== VIT_03s0063g00860 (Carboxypeptidase), Vitis vinifera ==

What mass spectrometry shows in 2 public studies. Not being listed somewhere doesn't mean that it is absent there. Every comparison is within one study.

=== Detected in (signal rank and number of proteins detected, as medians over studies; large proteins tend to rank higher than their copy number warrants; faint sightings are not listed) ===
- berry mesocarp — no. 620 of 1400 (1 study)
- leaf petiole — no. 1700 of 3900 (1 study)
- leaf petiole (Vitis vinifera with Grapevine red blotch virus) — no. 1800 of 4000 (1 study)

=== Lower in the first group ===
- veraison vs pre-veraison — berry mesocarp of Niagara Rosada grapevine — 4.5× (n=3)
- post-veraison vs pre-veraison — berry mesocarp of Niagara Rosada grapevine — 5.7× (n=3)